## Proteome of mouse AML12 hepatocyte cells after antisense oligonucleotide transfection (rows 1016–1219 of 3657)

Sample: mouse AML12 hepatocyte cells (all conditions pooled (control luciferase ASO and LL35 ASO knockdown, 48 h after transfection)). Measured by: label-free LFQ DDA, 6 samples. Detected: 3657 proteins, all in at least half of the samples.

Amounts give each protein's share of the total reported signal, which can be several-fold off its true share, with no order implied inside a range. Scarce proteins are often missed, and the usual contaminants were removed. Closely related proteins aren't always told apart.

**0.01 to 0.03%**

| gene | protein id | protein |
| --- | --- | --- |
| Aacs | Q9D2R0 | Acetoacetyl-CoA synthetase |
| Abcf1 | Q6P542 | ATP-binding cassette sub-family F member 1 |
| Ablim1 | Q8K4G5 | Actin-binding LIM protein 1 |
| Acin1 | Q9JIX8 | Apoptotic chromatin condensation inducer in the nucleus |
| Acot1 | O55137 | Acyl-coenzyme A thioesterase 1 |
| Ahcyl1 | Q80SW1 | S-adenosylhomocysteine hydrolase-like protein 1 |
| Akap12 | Q9WTQ5 | A-kinase anchor protein 12 |
| Aldh3a2 | P47740 | Aldehyde dehydrogenase family 3 member A2 |
| Ap1b1 | O35643 | AP-1 complex subunit beta-1 |
| Ap1g1 | P22892 | AP-1 complex subunit gamma-1 |
| Ap1m1 | P35585 | AP-1 complex subunit mu-1 |
| Arcn1 | Q5XJY5 | Coatomer subunit delta |
| Arhgap1 | Q5FWK3 | Rho GTPase-activating protein 1 |
| Arih1 | Q9Z1K5 | E3 ubiquitin-protein ligase ARIH1 |
| Arl3 | Q9WUL7 | ADP-ribosylation factor-like protein 3 |
| Arl6ip5 | Q8R5J9 | PRA1 family protein 3 |
| Arpc1a | Q9R0Q6 | Actin-related protein 2/3 complex subunit 1A |
| Arpp19 | P56212 | cAMP-regulated phosphoprotein 19 |
| Atp5mj | P56379 | ATP synthase F(0) complex subunit j, mitochondrial |
| Atp6v1e1 | P50518 | V-type proton ATPase subunit E 1 |
| Bag1 | Q60739 | BAG family molecular chaperone regulator 1 |
| Blmh | Q8R016 | Bleomycin hydrolase |
| Brix1 | Q9DCA5 | Ribosome biogenesis protein BRX1 homolog |
| Bzw2 | Q91VK1 | eIF5-mimic protein 1 |
| Cav2 | Q9WVC3 | Caveolin-2 |
| Celf1 | P28659 | CUGBP Elav-like family member 1 |
| Chordc1 | Q9D1P4 | Cysteine and histidine-rich domain-containing protein 1 |
| Ciao2b | Q9D187 | Cytosolic iron-sulfur assembly component 2B |
| Clpp | O88696 | ATP-dependent Clp protease proteolytic subunit, mitochondrial |
| Clu | Q06890 | Clusterin |
| Cops4 | O88544 | COP9 signalosome complex subunit 4 |
| Cops5 | O35864 | COP9 signalosome complex subunit 5 |
| Cops7a | Q9CZ04 | COP9 signalosome complex subunit 7a |
| Cops8 | Q8VBV7 | COP9 signalosome complex subunit 8 |
| Copz1 | P61924 | Coatomer subunit zeta-1 |
| Coro1c | Q9WUM4 | Coronin-1C |
| Cotl1 | Q9CQI6 | Coactosin-like protein |
| Creld2 | Q9CYA0 | Protein disulfide isomerase Creld2 |
| Crk | Q64010 | Adapter molecule crk |
| Csnk2a1 | Q60737 | Casein kinase II subunit alpha |
| Ctbp2 | P56546 | C-terminal-binding protein 2 |
| Cul1 | Q9WTX6 | Cullin-1 |
| Cul3 | Q9JLV5 | Cullin-3 |
| Cyp51a1 | Q8K0C4 | Lanosterol 14-alpha demethylase |
| Cyrib | Q921M7 | CYFIP-related Rac1 interactor B |
| Dbnl | Q62418 | Drebrin-like protein |
| Ddx18 | Q8K363 | ATP-dependent RNA helicase DDX18 |
| Dhfr | P00375 | Dihydrofolate reductase |
| Dnajc5 | P60904 | DnaJ homolog subfamily C member 5 |
| Dnajc9 | Q91WN1 | DnaJ homolog subfamily C member 9 |
| Dnm2 | P39054 | Dynamin-2 |
| Dpy30 | Q99LT0 | Protein dpy-30 homolog |
| Dut | Q9CQ43 | Deoxyuridine 5'-triphosphate nucleotidohydrolase |
| Dync1li1 | Q8R1Q8 | Cytoplasmic dynein 1 light intermediate chain 1 |
| Dynll2 | Q9D0M5 | Dynein light chain 2, cytoplasmic |
| Efhd2 | Q9D8Y0 | EF-hand domain-containing protein D2 |
| Egfr | Q01279 | Epidermal growth factor receptor |
| Eif4g2 | Q62448 | Eukaryotic translation initiation factor 4 gamma 2 |
| Eno3 | P21550 | Beta-enolase |
| Eny2 | Q9JIX0 | Transcription and mRNA export factor ENY2 |
| Epb41l2 | O70318 | Band 4.1-like protein 2 |
| Epha2 | Q03145 | Ephrin type-A receptor 2 |
| Erlin2 | Q8BFZ9 | Erlin-2 |
| Fah | P35505 | Fumarylacetoacetase |
| Fam162a | Q9D6U8 | Protein FAM162A |
| Fam50a | Q9WV03 | Protein FAM50A |
| Fmr1 | P35922 | Fragile X messenger ribonucleoprotein 1 |
| Gar1 | Q9CY66 | H/ACA ribonucleoprotein complex subunit 1 |
| Gcat | O88986 | 2-amino-3-ketobutyrate coenzyme A ligase, mitochondrial |
| Gclm | O09172 | Glutamate--cysteine ligase regulatory subunit |
| Gfus | P23591 | GDP-L-fucose synthase |
| Glrx | Q9QUH0 | Glutaredoxin-1 |
| Glul | P15105 | Glutamine synthetase |
| Gm20425 | E9Q035 |  |
| Gmfb | Q9CQI3 | Glia maturation factor beta |
| Gng12 | Q9DAS9 | Guanine nucleotide-binding protein G(I)/G(S)/G(O) subunit gamma-12 |
| Grn | P28798 | Progranulin |
| Gsta4 | P24472 | Glutathione S-transferase A4 |
| H1-1 | P43275 | Histone H1.1 |
| Hdac2 | P70288 | Histone deacetylase 2 |
| Hgs | Q99LI8 | Hepatocyte growth factor-regulated tyrosine kinase substrate |
| Hmgb3 | O54879 | High mobility group protein B3 |
| Hp1bp3 | Q3TEA8 | Heterochromatin protein 1-binding protein 3 |
| Hpcal1 | P62748 | Hippocalcin-like protein 1 |
| Hspa4l | P48722 | Heat shock 70 kDa protein 4L |
| Huwe1 | Q7TMY8 | E3 ubiquitin-protein ligase HUWE1 |
| Ilk | O55222 | Scaffold protein ILK |
| Impa1 | O55023 | Inositol monophosphatase 1 |
| Itga3 | Q62470 | Integrin alpha-3 |
| Kgd4 | Q9CQX8 | Alpha-ketoglutarate dehydrogenase component 4 |
| Krt7 | Q9DCV7 | Keratin, type II cytoskeletal 7 |
| Lamp1 | P11438 | Lysosome-associated membrane glycoprotein 1 |
| Larp1 | Q6ZQ58 | La-related protein 1 |
| Lgals9 | O08573 | Galectin-9 |
| Lig1 | P37913 | DNA ligase 1 |
| Lman1 | Q9D0F3 | Protein ERGIC-53 |
| Lpp | Q8BFW7 | Lipoma-preferred partner homolog |
| Lrrc47 | Q505F5 | Leucine-rich repeat-containing protein 47 |
| Lsm4 | Q9QXA5 | U6 snRNA-associated Sm-like protein LSm4 |
| Lsm8 | Q6ZWM4 | U6 snRNA-associated Sm-like protein LSm8 |
| Lta4h | P24527 | Leukotriene A-4 hydrolase |
| Maob | Q8BW75 | Amine oxidase [flavin-containing] B |
| Map2k2 | Q63932 | Dual specificity mitogen-activated protein kinase kinase 2 |
| Marf1 | Q8BJ34 | Meiosis regulator and mRNA stability factor 1 |
| Mat2b | Q99LB6 | Methionine adenosyltransferase 2 subunit beta |
| Metap2 | O08663 | Methionine aminopeptidase 2 |
| Mia3 | Q8BI84 | Transport and Golgi organization protein 1 homolog |
| Mogs | Q80UM7 | Mannosyl-oligosaccharide glucosidase |
| Mrpl14 | Q9D1I6 | Large ribosomal subunit protein uL14m |
| Myadm | O35682 | Myeloid-associated differentiation marker |
| Myo5a | Q99104 | Unconventional myosin-Va |
| Myo5c | E9Q1F5 | Unconventional myosin-Va |
| Naa15 | Q80UM3 | N-alpha-acetyltransferase 15, NatA auxiliary subunit |
| Ndufa10 | Q99LC3 | NADH dehydrogenase [ubiquinone] 1 alpha subcomplex subunit 10, mitochondrial |
| Ndufa6 | Q9CQZ5 | NADH dehydrogenase [ubiquinone] 1 alpha subcomplex subunit 6 |
| Ndufs6 | P52503 | NADH dehydrogenase [ubiquinone] iron-sulfur protein 6, mitochondrial |
| Ndufv1 | Q91YT0 | NADH dehydrogenase [ubiquinone] flavoprotein 1, mitochondrial |
| Nherf1 | P70441 | Na(+)/H(+) exchange regulatory cofactor NHE-RF1 |
| Npm3 | Q9CPP0 | Nucleoplasmin-3 |
| Nsun2 | Q1HFZ0 | RNA cytosine C(5)-methyltransferase NSUN2 |
| Nucb1 | Q02819 | Nucleobindin-1 |
| Nudt5 | Q9JKX6 | ADP-sugar pyrophosphatase |
| Nup205 | B9EJ54 | Nucleoporin 205 |
| Nup54 | Q8BTS4 | Nuclear pore complex protein Nup54 |
| Nup93 | Q8BJ71 | Nuclear pore complex protein Nup93 |
| Ogdh | Q60597 | 2-oxoglutarate dehydrogenase complex component E1 |
| Ogt | Q8CGY8 | UDP-N-acetylglucosamine--peptide N-acetylglucosaminyltransferase 110 kDa subunit |
| Pabpc4 | Q91YZ8 | Polyadenylate-binding protein |
| Parp1 | P11103 | Poly [ADP-ribose] polymerase 1 |
| Pdcd11 | Q6NS46 | Protein RRP5 homolog |
| Pdcd6 | P12815 | Programmed cell death protein 6 |
| Pdlim7 | Q3TJD7 | PDZ and LIM domain protein 7 |
| Pds5b | Q4VA53 | Sister chromatid cohesion protein PDS5 homolog B |
| Pex19 | Q8VCI5 | Peroxisomal biogenesis factor 19 |
| Pgls | Q9CQ60 | 6-phosphogluconolactonase |
| Pgm1 | Q9D0F9 | Phosphoglucomutase-1 |
| Pls3 | Q99K51 | Plastin-3 |
| Plxnb2 | B2RXS4 | Plexin-B2 |
| Ppat | Q8CIH9 | Amidophosphoribosyltransferase |
| Ppm1b | P36993 | Protein phosphatase 1B |
| Ppp6r3 | Q922D4 | Serine/threonine-protein phosphatase 6 regulatory subunit 3 |
| Prkar1a | Q9DBC7 | cAMP-dependent protein kinase type I-alpha regulatory subunit |
| Prmt5 | Q8CIG8 | Protein arginine N-methyltransferase 5 |
| Prps1/Prps2 | Q9D7G0 | Ribose-phosphate pyrophosphokinase 1 |
| Psmb2 | Q9R1P3 | Proteasome subunit beta type-2 |
| Psmd5 | Q8BJY1 | 26S proteasome non-ATPase regulatory subunit 5 |
| Psmd7 | P26516 | 26S proteasome non-ATPase regulatory subunit 7 |
| Psmd9 | Q9CR00 | 26S proteasome non-ATPase regulatory subunit 9 |
| Psph | Q99LS3 | Phosphoserine phosphatase |
| Pum3 | Q8BKS9 | Pumilio homolog 3 |
| Pura | P42669 | Transcriptional activator protein Pur-alpha |
| Rab18 | P35293 | Ras-related protein Rab-18 |
| Ranbp2 | Q9ERU9 | E3 SUMO-protein ligase RanBP2 |
| Rap2c/Rap2a | Q8BU31 | Ras-related protein Rap-2c |
| Rbm39 | Q8VH51 | RNA-binding protein 39 |
| Rbm8a | Q9CWZ3 | RNA-binding protein 8A |
| Rbp1 | Q00915 | Retinol-binding protein 1 |
| Rpl7l1 | Q9D8M4 | Large ribosomal subunit protein uL30-like 1 |
| Rras | P10833 | Ras-related protein R-Ras |
| Samm50 | Q8BGH2 | Sorting and assembly machinery component 50 homolog |
| Sar1b | Q9CQC9 | Small COPII coat GTPase SAR1B |
| Sdhb | Q9CQA3 | Succinate dehydrogenase [ubiquinone] iron-sulfur subunit, mitochondrial |
| Sec31a | Q3UPL0 | Protein transport protein Sec31A |
| Septin9 | Q80UG5 | Septin-9 |
| Sf3a3 | Q9D554 | Splicing factor 3A subunit 3 |
| Sh3pxd2b | A2AAY5 | SH3 and PX domain-containing protein 2B |
| Shmt1 | P50431 | Serine hydroxymethyltransferase, cytosolic |
| Slc12a2 | P55012 | Solute carrier family 12 member 2 |
| Smap | Q9R0P4 | Small acidic protein |
| Snw1 | Q9CSN1 | SNW domain-containing protein 1 |
| Snx2 | Q9CWK8 | Sorting nexin-2 |
| Sod2 | P09671 | Superoxide dismutase [Mn], mitochondrial |
| Sri | Q6P069 | Sorcin |
| Srm | Q64674 | Spermidine synthase |
| Srrm1 | Q52KI8 | Serine/arginine repetitive matrix protein 1 |
| Srrm2 | Q8BTI8 | Serine/arginine repetitive matrix protein 2 |
| Srrt | Q99MR6 | Serrate RNA effector molecule homolog |
| Ssrp1 | Q08943 | FACT complex subunit SSRP1 |
| Stk24 | Q99KH8 | Serine/threonine-protein kinase 24 |
| Stom | P54116 | Stomatin |
| Stx12 | Q9ER00 | Syntaxin-12 |
| Supt16h | Q920B9 | FACT complex subunit SPT16 |
| Supt5h | O55201 | Transcription elongation factor SPT5 |
| Thop1 | Q8C1A5 | Thimet oligopeptidase |
| Tm4sf4 | Q3TMT3 | Transmembrane 4 superfamily member 4 |
| Tm9sf3 | Q9ET30 | Transmembrane 9 superfamily member 3 |
| Tmed7 | E9Q7G1 | Transmembrane emp24 domain-containing protein 7 |
| Tmem33 | Q9CR67 | Transmembrane protein 33 |
| Tmem43 | Q9DBS1 | Transmembrane protein 43 |
| Tmod3 | Q9JHJ0 | Tropomodulin-3 |
| Tnks1bp1 | P58871 | 182 kDa tankyrase-1-binding protein |
| Tnpo3 | Q6P2B1 | Transportin-3 |
| Top2a | Q01320 | DNA topoisomerase 2-alpha |
| Trip10 | Q8CJ53 | Cdc42-interacting protein 4 |
| Uba3 | Q8C878 | NEDD8-activating enzyme E1 catalytic subunit |
| Uggt1 | Q6P5E4 | UDP-glucose:glycoprotein glucosyltransferase 1 |
| Umps | P13439 | Uridine 5'-monophosphate synthase |
| Uqcrfs1 | Q9CR68 | Cytochrome b-c1 complex subunit Rieske, mitochondrial |
| Vcam1 | P29533 | Vascular cell adhesion protein 1 |
| Vps4b | P46467 | Vacuolar protein sorting-associated protein 4B |
| Wdr43 | Q6ZQL4 | WD repeat-containing protein 43 |
| Wdr5 | P61965 | WD repeat-containing protein 5 |
| Wfdc2 | Q9DAU7 | WAP four-disulfide core domain protein 2 |
| Xrn2 | Q9DBR1 | 5'-3' exoribonuclease 2 |